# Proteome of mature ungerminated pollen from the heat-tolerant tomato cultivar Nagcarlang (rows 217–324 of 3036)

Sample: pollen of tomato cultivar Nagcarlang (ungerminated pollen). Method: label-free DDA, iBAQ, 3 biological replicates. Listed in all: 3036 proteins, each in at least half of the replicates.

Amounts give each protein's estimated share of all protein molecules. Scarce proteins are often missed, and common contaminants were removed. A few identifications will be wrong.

LOC108980977, Solyc05g053450.3.1 late embryogenesis abundant protein 1-like (AHRD V3.3 *** A0A2I4DKC7_9ROSI) [A0A2I4DKC7] from Juglans regia; 0.11%
F2EKP2, Solyc12g008700.3.1 40S ribosomal protein S30 (AHRD V3.3 *** F2EKP2_HORVV) from Hordeum vulgare; 0.11%
LOC109014351, Solyc06g082870.4.1 60S ribosomal protein L5 (AHRD V3.3 *** A0A2I4H863_9ROSI) [A0A2I4H863] from Juglans regia; 0.11%
Solyc03g118750.4.1phosphoethanolamineN-m, Solyc03g118750.4.1 phosphoethanolamine N-methyltransferase; 0.11%
A0A2G3ANK1, Solyc08g006295.1.1 fasciclin-like arabinogalactan protein 3 (AHRD V3.3 *** A0A2G3ANK1_CAPAN); 0.1%
CTI12_AA399300, Solyc08g013740.4.1 S-adenosyl-L-methionine-dependent methyltransferases superfamily protein (AHRD V3.3 *** A0A2U1MB89_ARTAN) [A0A2U1MB89] from Artemisia annua; 0.1%
Solyc05g014470.3.1glyceraldehyde3-phosph, Solyc05g014470.3.1 glyceraldehyde 3-phosphate dehydrogenase; 0.1%
T459_04928, Solyc02g068740.3.1 Glycine cleavage system H protein (AHRD V3.3 *** A0A1U8FKG0_CAPAN) [A0A1U8FKG0] from Capsicum annuum; 0.1%
nsatp2.3.1, Solyc02g091130.3.1 ATP synthase subunit beta (AHRD V3.3 *** Q9ZR78_NICSY) [Q9ZR78] from Nicotiana sylvestris; 0.1%
A8IJQ4, Solyc10g086020.4.1 Ribosomal protein S23 (AHRD V3.11 *** tr from Chlamydomonas reinhardtii; 0.1%
Solyc02g085350.4.1Succinatedehydrogenase, Solyc02g085350.4.1 Succinate dehydrogenase [ubiquinone] flavoprotein subunit, mitochondrial (AHRD V3.3 *** A0A2G3D7Q7_CAPCH); 0.1%
BVC80_1485g29, Solyc03g082920.4.1 Heat shock protein 70 family (AHRD V3.3 *** A0A200QNK9_9MAGN) [A0A200QNK9] from Macleaya cordata; 0.1%
A0A2G3AYC3, Solyc01g008330.5.1 Biotin carboxylase (AHRD V3.11 *** tr; 0.1%
Solyc01g067740.3.1Superoxidedismutase[Cu, Solyc01g067740.3.1 Superoxide dismutase; 0.1%
BVC80_9051g10, Solyc05g050970.5.1 Transketolase (AHRD V3.11 *** tr [A0A200R9X0] from Macleaya cordata; 0.1%
Solyc07g016150.4.1ripeningregulatedprote, Solyc07g016150.4.1 ripening regulated protein DDTFR10; 0.099%
A0A1U8E2F1, Solyc12g006830.2.1 Histone H2A (AHRD V3.3 *** A0A1U8E2F1_CAPAN) from Capsicum annuum; 0.099%
GBP, Solyc01g100350.3.1 GTP-binding protein (AHRD V3.3 *** Q9SDK4_ORYSJ) [Q9SDK4] from Oryza sativa; 0.099%
T459_32868, Solyc06g071720.1.1 60S ribosomal protein L27a (AHRD V3.3 *** A0A1U8H4G8_CAPAN) [A0A1U8H4G8] from Capsicum annuum; 0.098%
ARP1, Solyc03g006360.3.1 Auxin-repressed protein (AHRD V3.3 *** A9YSI8_TOBAC) [A9YSI8] from Nicotiana tabacum; 0.098%
CQW23_13513, Solyc06g009210.5.1 Ribosomal protein L19 (AHRD V3.11 *** tr [A0A2G2WGH9] from Capsicum baccatum; 0.098%
LOC100282202, Solyc03g083520.4.1 Calmodulin (AHRD V3.3 *** B6T4U8_MAIZE) [B6T4U8] from Zea mays; 0.096%
At2g47710, Solyc12g099520.3.1 Adenine nucleotide alpha hydrolases-like superfamily protein (AHRD V3.3 *** O82240_ARATH) [O82240] from Arabidopsis thaliana; 0.096%
Solyc01g105710.3.1FK506bindingprotein12, Solyc01g105710.3.1 FK506 binding protein 12; 0.096%
CFOL_v3_22902, Solyc08g016580.1.1 DUF538 domain-containing protein (AHRD V3.3 *** A0A1Q3CGV0_CEPFO) [A0A1Q3CGV0] from Cephalotus follicularis; 0.095%
CQW23_15293, Solyc06g068960.1.1 Calcium-binding allergen Ole e 8 (AHRD V3.3 *** A0A2G2WLM3_CAPBA) [A0A2G2WLM3] from Capsicum baccatum; 0.095%
A0A2G3BIP6, Solyc09g008840.5.1 Pyruvate kinase (AHRD V3.11 *** tr; 0.095%
T459_26871, Solyc05g009530.3.1 Dihydrolipoamide acetyltransferase component of pyruvate dehydrogenase complex (AHRD V3.3 *** A0A1U8EIE7_CAPAN) [A0A1U8EIE7] from Capsicum annuum; 0.095%
Solyc09g009020.3.1enolase, Solyc09g009020.3.1 enolase; 0.095%
CQW23_15208, Solyc06g068710.3.1 40S ribosomal protein S27 (AHRD V3.3 *** A0A2G2WLL6_CAPBA) [A0A2G2WLL6] from Capsicum baccatum; 0.094%
Solyc02g093680.3.1succinatedehydrogenase, Solyc02g093680.3.1 succinate dehydrogenase; 0.094%
RAN, Solyc05g053940.3.1 Ras-related small GTP-binding protein (AHRD V3.3 *** A0A1Y0K2B8_9ROSI) [A0A1Y0K2B8] from Hibiscus cannabinus; 0.094%
CQW23_11067, Solyc04g082460.4.1 Catalase (AHRD V3.3 *** A0A2G2X1I6_CAPBA) [A0A2G2X1I6] from Capsicum baccatum; 0.094%
Solyc06g010060.1.1Proteintransportprotei, Solyc06g010060.1.1 Protein transport protein Sec.1; 0.094%
L195_g001023, Solyc09g064450.3.1 NADH dehydrogenase (AHRD V3.3 *** A0A2K3NNI2_TRIPR) [A0A2K3NNI2] from Trifolium pratense; 0.094%
CFOL_v3_29403, Solyc01g109540.4.1 Coatomer subunit gamma (AHRD V3.3 *** A0A1Q3D0F6_CEPFO) [A0A1Q3D0F6] from Cephalotus follicularis; 0.094%
Solyc02g076860.3.1PollenallergenOlee.1, Solyc02g076860.3.1 Pollen allergen Ole e.1; 0.093%
T459_29003, Solyc05g056390.2.1 10 kDa chaperonin (AHRD V3.3 *** A0A1U8F6X5_CAPAN) [A0A1U8F6X5] from Capsicum annuum; 0.093%
KFL_010920020, Solyc07g043550.3.1 UDP-glucose 4-epimerase (AHRD V3.3 *** A0A1Y1ITM0_KLENI) [A0A1Y1ITM0] from Klebsormidium nitens; 0.092%
Y958_20265, Solyc11g011470.2.1 NADH-quinone oxidoreductase (AHRD V3.3 *** A0A248JWT1_9PROT) [A0A248JWT1] from Nitrospirillum viridazoti; 0.09%
CTI12_AA389650, Solyc09g090190.3.1 S-adenosyl-L-methionine-dependent methyltransferases superfamily protein (AHRD V3.3 *** A0A2U1MED4_ARTAN) [A0A2U1MED4] from Artemisia annua; 0.09%
BVC80_8989g32, Solyc03g119820.1.1 Oleosin (AHRD V3.3 *** A0A200Q8I2_9MAGN) [A0A200Q8I2] from Macleaya cordata; 0.09%
A0A1U8GXA4, Solyc06g005390.1.1 Histone H2B (AHRD V3.3 *** A0A1U8GXA4_CAPAN) from Capsicum annuum; 0.09%
T459_12590, Solyc04g072660.4.1 60S ribosomal protein L30 (AHRD V3.3 *** A0A1U8GKR6_CAPAN) [A0A1U8GKR6] from Capsicum annuum; 0.089%
Solyc10g078960.2.160SribosomalproteinL.1, Solyc10g078960.2.1 60S ribosomal protein L.1; 0.089%
BVC80_289g29, Solyc12g014240.4.1 Pollen Ole e 1 allergen/extensin (AHRD V3.11 *** tr [A0A200QS67] from Macleaya cordata; 0.089%
nad7, Solyc00g500184.1.1 NADH dehydrogenase subunit 7 (AHRD V3.3 *** A0A0C5B9X5_9SOLA) [A0A0C5B9X5] from Nicotiana tabacum/Hyoscyamus; 0.089%
A0A2G3BCA8, Solyc10g005510.3.1 Glyceraldehyde-3-phosphate dehydrogenase (AHRD V3.3 *** A0A2G3BCA8_CAPCH); 0.088%
CTI12_AA076830, Solyc03g006270.3.1 RAB GTPase (AHRD V3.3 *** A0A2U1Q460_ARTAN) [A0A2U1Q460] from Artemisia annua; 0.087%
NbTCTP, Solyc01g099780.3.1 Translationally controlled tumor protein (AHRD V3.3 *** U3SXQ9_NICBE) [U3SXQ9] from Nicotiana benthamiana; 0.087%
nemdh, Solyc03g115990.3.1 Malate dehydrogenase (AHRD V3.3 *** O48906_MEDSA) [O48906] from Medicago sativa; 0.086%
Solyc01g104590.3.1ribosomalproteinL3, Solyc01g104590.3.1 ribosomal protein L3; 0.086%
A0A2G3BP86, Solyc12g009840.2.1 Pyrophosphate-energized vacuolar membrane proton pump (AHRD V3.3 *** A0A2G3BP86_CAPCH); 0.086%
CTI12_AA255250, Solyc03g120750.3.1 Ras-related protein (AHRD V3.3 *** A0A2U1NEY8_ARTAN) [A0A2U1NEY8] from Artemisia annua; 0.086%
B6TFF6, Solyc10g078740.2.1 Enoyl-[acyl-carrier-protein] reductase from Zea mays; 0.086%
A0A2G2XX03, Solyc06g073900.3.1 Succinate dehydrogenase subunit 6, mitochondrial (AHRD V3.3 *** A0A2G2XX03_CAPAN) from Capsicum annuum; 0.086%
RGP-3, Solyc05g053780.4.1 RNA binding protein (AHRD V3.3 *** O23793_NICSY) [O23793] from Nicotiana sylvestris; 0.085%
A0A2G3D4E0, Solyc02g070310.3.1 60S ribosomal protein L32 (AHRD V3.3 *** A0A2G3D4E0_CAPCH); 0.084%
A0A2G3BZK6, Solyc07g043360.1.1 60S ribosomal protein L27 (AHRD V3.3 *** A0A2G3BZK6_CAPCH); 0.083%
T459_15476, Solyc05g054810.5.1 60S ribosomal protein L35 (AHRD V3.11 *** tr [A0A2G2ZKJ8] from Capsicum annuum; 0.083%
A0A2G3CLB1, Solyc06g064630.3.1 Ribosomal protein L15 (AHRD V3.3 *** A0A2G3CLB1_CAPCH); 0.082%
CQW23_01803, Solyc01g049650.4.1 Pyruvate kinase (AHRD V3.11 *** tr [A0A2G2XPN6] from Capsicum baccatum; 0.081%
T459_18710, Solyc07g006790.3.1 Acetyltransferase component of pyruvate dehydrogenase complex (AHRD V3.3 *** A0A1U8HER3_CAPAN) [A0A1U8HER3] from Capsicum annuum; 0.08%
HSP90, Solyc04g081570.3.1 Heat shock protein 90 (AHRD V3.3 *-* A0A0A7LYT2_ALBBR) [A0A0A7LYT2] from Albuca bracteata; 0.08%
T459_32428, Solyc12g042650.2.1 40S ribosomal protein S12 (AHRD V3.3 *** A0A1U8DVK6_CAPAN) [A0A1U8DVK6] from Capsicum annuum; 0.08%
Solyc10g081660.2.1sucrosephosphataseAF49, Solyc10g081660.2.1 sucrose phosphatase AF493563; 0.079%
Solyc12g055760.2.1ATPsynthasesubunitepsi, Solyc12g055760.2.1 ATP synthase subunit epsilon, mitochondrial (AHRD V3.3 *** A0A2G3B3J0_CAPCH); 0.079%
Solyc09g008280.2.1S-adenosyl-L-methionin, Solyc09g008280.2.1 S-adenosyl-L-methionine synthetase Z24743; 0.078%
A0A2G3CQY1, Solyc04g080980.2.1 Coatomer subunit alpha (AHRD V3.3 *** A0A2G3CQY1_CAPCH); 0.078%
CQW23_23699, Solyc10g011900.3.1 Desiccation protectant protein Lea14-like protein (AHRD V3.3 *** A0A2G2VSN8_CAPBA) [A0A2G2VSN8] from Capsicum baccatum; 0.078%
Solyc03g031483.1.1Fruit-specificprotein(, Solyc03g031483.1.1 Fruit-specific protein (AHRD V3.3 -** FSPM_SOLLC); 0.077%
Solyc05g005710.4.1spermidinesynthase, Solyc05g005710.4.1 spermidine synthase,Pfam:PF01564; 0.077%
A0A2K3L7L1, Solyc09g065830.4.1 NADH dehydrogenase (AHRD V3.3 *** A0A2K3L7L1_TRIPR),Pfam:PF01257 from Trifolium pratense; 0.076%
LOC100194344, Solyc09g075290.3.1 60S ribosomal protein L18 (AHRD V3.3 *** B6SJC8_MAIZE) [B6SJC8] from Zea mays; 0.076%
A0A2G2YJ75, Solyc08g069110.3.1 UDP-glucose 4,6-dehydratase (AHRD V3.3 *** A0A2G2YJ75_CAPAN) from Capsicum annuum; 0.076%
T459_29403, Solyc11g008870.2.1 Methylenetetrahydrofolate reductase (AHRD V3.3 *** A0A1U8F633_CAPAN) [A0A1U8F633] from Capsicum annuum; 0.076%
Q8S3L0, Solyc07g020860.3.1 Peroxiredoxin (AHRD V3.3 *** Q8S3L0_POPPZ) from Populus tremula; 0.076%
CTI12_AA103010, Solyc02g084670.5.1 S-adenosyl-L-methionine-dependent methyltransferases superfamily protein (AHRD V3.11 *** tr [A0A2U1PWQ7] from Artemisia annua; 0.075%
Solyc09g092380.3.1S-adenosyl-l-homocyste, Solyc09g092380.3.1 S-adenosyl-l-homocysteine hydrolase; 0.074%
D9I9X9, Solyc10g084660.2.1 Actin-depolymerizing factor (AHRD V3.3 *** D9I9X9_HEVBR) from Hevea brasiliensis; 0.074%
CQW23_20411, Solyc01g103480.3.1 Coatomer subunit delta (AHRD V3.3 *** A0A2G2W8M4_CAPBA) [A0A2G2W8M4] from Capsicum baccatum; 0.074%
T459_28939, Solyc11g069720.2.1 Cell division cycle protein 48-like protein (AHRD V3.3 *** A0A1U8EVJ0_CAPAN) [A0A1U8EVJ0] from Capsicum annuum; 0.074%
nad9, Solyc00g019950.2.1 NADH dehydrogenase subunit 9 (AHRD V3.11 *** tr [A0A290WKX8] from Solanum lycopersicum; 0.073%
Solyc12g056120.1.16-phosphogluconatedehy, Solyc12g056120.1.1 6-phosphogluconate dehydrogenase, decarboxylating (AHRD V3.3 *** A0A2G3B307_CAPCH); 0.073%
T459_21616, Solyc08g067020.5.1 Cytochrome b-c1 complex subunit 7 (AHRD V3.11 *** tr [A0A1U8E2B0] from Capsicum annuum; 0.073%
A0A2U1Q2I1, Solyc05g005510.3.1 Nucleic acid-binding, OB-fold protein (AHRD V3.3 *** A0A2U1Q2I1_ARTAN) from Artemisia annua; 0.073%
A0A2G2WBT5, Solyc07g044840.3.1 2,3-bisphosphoglycerate-independent phosphoglycerate mutase (AHRD V3.3 *** A0A2G2WBT5_CAPBA) from Capsicum baccatum; 0.072%
T459_28776, Solyc06g075210.5.1 Protein disulfide-isomerase (AHRD V3.11 *** tr [A0A2G2YHV6] from Capsicum annuum; 0.072%
A0A1Y1I8A7, Solyc10g007700.3.1 Rab family GTPase (AHRD V3.3 *** A0A1Y1I8A7_KLENI) from Klebsormidium nitens; 0.071%
A0A200R495, Solyc03g111200.3.1 Adenylate kinase (AHRD V3.3 *** A0A200R495_9MAGN),Pfam:PF00406 from Macleaya cordata; 0.071%
Solyc02g072130.3.1Proteintransportprotei, Solyc02g072130.3.1 Protein transport protein Sec.1; 0.069%
A0A2G3B0E0, Solyc11g008680.2.1 Acyl-[acyl-carrier-protein] desaturase (AHRD V3.3 *** A0A2G3B0E0_CAPCH); 0.068%
T459_00544, Solyc08g079080.6.1 Acid beta-fructofuranosidase (AHRD V3.11 *** tr [A0A2G3AEK0] from Capsicum annuum; 0.068%
LOC100282948, Solyc05g005160.3.1 ATP-citrate synthase (AHRD V3.3 *** B6TD54_MAIZE) [B6TD54] from Zea mays; 0.067%
L195_g012066, Solyc06g082130.3.1 Pyruvate decarboxylase (AHRD V3.3 *** A0A2K3PJA8_TRIPR) [A0A2K3PJA8] from Trifolium pratense; 0.067%
P5CS, Solyc06g019170.3.1 Delta-1-pyrroline-5-carboxylate synthase (AHRD V3.3 *** A0A0U1XEG4_LYCCN) [A0A0U1XEG4] from Lycium chinense; 0.067%
Solyc05g023800.3.1Ranprotein/TC4protein1, Solyc05g023800.3.1 Ran protein/TC4 protein 1; 0.067%
T459_10596, Solyc03g117490.5.1 Glycerol kinase (AHRD V3.11 *** tr [A0A1U8FUZ6] from Capsicum annuum; 0.066%
CQW23_20951, Solyc01g109410.4.1 Dolichyl-diphosphooligosaccharide--protein glycosyltransferase 48 kDa subunit (AHRD V3.3 *** A0A2G2WA56_CAPBA) [A0A2G2WA56] from Capsicum baccatum; 0.066%
CQW23_08109, Solyc03g097800.5.1 V-type proton ATPase subunit C (AHRD V3.11 *** tr [A0A2G2X844] from Capsicum baccatum; 0.066%
Os10g0462900, Solyc05g053470.3.1 60 kDa chaperonin (AHRD V3.3 *** Q8H903_ORYSJ) [Q8H903] from Oryza sativa; 0.066%
L195_g007194, Solyc09g091470.3.1 3-ketoacyl-CoA thiolase peroxisomal-like (AHRD V3.3 *** A0A2K3P5R8_TRIPR) [A0A2K3P5R8] from Trifolium pratense; 0.065%
CTI12_AA046280, Solyc01g009240.4.1 Glycosyl hydrolase family protein (AHRD V3.3 *** A0A2U1QCD6_ARTAN) [A0A2U1QCD6] from Artemisia annua; 0.065%
A0A2G3CHN6, Solyc05g052800.3.1 60S ribosomal protein L35a-3 (AHRD V3.3 *** A0A2G3CHN6_CAPCH); 0.065%
KFL_003670030, Solyc04g040180.3.1 S-adenosyl-L-methionine-dependent methyltransferases superfamily protein (AHRD V3.3 *** A0A1Y1ICE6_KLENI) [A0A1Y1ICE6] from Klebsormidium nitens; 0.065%
rac3, Solyc02g062020.3.1 Rac-like GTP binding protein (AHRD V3.3 *** Q9S821_PHYPA) [Q9S821] from Physcomitrium patens; 0.065%
A0A2G3B4L7, Solyc08g075780.5.1 Ubiquitin-fold modifier 1 (AHRD V3.11 *** tr; 0.064%
T459_04788, Solyc02g067450.4.1 Pectate lyase (AHRD V3.3 *** A0A1U8FTH1_CAPAN) [A0A1U8FTH1] from Capsicum annuum; 0.064%